eprs1 – Bifunctional glutamate/proline--tRNA ligase in Danio rerio [A0A8M3ARK1]

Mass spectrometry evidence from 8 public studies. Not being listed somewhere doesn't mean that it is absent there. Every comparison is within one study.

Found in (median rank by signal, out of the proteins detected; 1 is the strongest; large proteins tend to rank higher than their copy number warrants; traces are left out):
* PAC2 cells	no. 360 of 6400 (1 study)
* embryo	no. 360 of 2700 (2 studies, 68 to 640)
* liver	no. 510 of 5200 (1 study)
* sperm	no. 530 of 4700 (1 study)
* eye	no. 780 of 2700 (1 study)
* testis	no. 570 of 1100 (1 study)
* gastrointestinal tract	no. 820 of 1700 (1 study)